Equus caballus Enoyl reductase (ER) domain-containing protein (LOC100062369)

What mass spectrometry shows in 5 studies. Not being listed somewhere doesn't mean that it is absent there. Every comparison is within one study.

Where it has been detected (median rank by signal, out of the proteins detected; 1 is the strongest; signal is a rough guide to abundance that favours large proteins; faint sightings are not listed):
- left ventricle	no. 720 of 2700 (1 study)
- right atrium	no. 890 of 3000 (1 study)
- endometrium	no. 840 of 2000 (1 study)
- left atrium	no. 1300 of 2800 (2 studies, 920 to 1700)
- myofibroblasts	no. 1700 of 3200 (1 study)
- superficial digital flexor tendon	no. 2600 of 4600 (1 study)